## Streptomyces coelicolor jag Jag

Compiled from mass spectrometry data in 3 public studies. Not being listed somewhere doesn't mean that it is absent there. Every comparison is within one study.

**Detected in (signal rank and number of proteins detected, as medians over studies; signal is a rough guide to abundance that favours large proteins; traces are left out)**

  cultured cells: #780 of 1900 (2 studies, 540 to 1000)

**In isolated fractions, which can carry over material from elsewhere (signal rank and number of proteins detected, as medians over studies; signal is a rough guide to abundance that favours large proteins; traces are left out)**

  cultured cells, 70S ribosome fraction: #66 of 390 (1 study)

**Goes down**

  70S ribosome fractions from Streptomyces coelicolor A3(2) wblC deletion mutant cells vs 70S ribosome fractions from wild-type Streptomyces coelicolor A3(2) cells; wblC deletion vs wild type, both treated with tetracycline: 2.2x (n=4)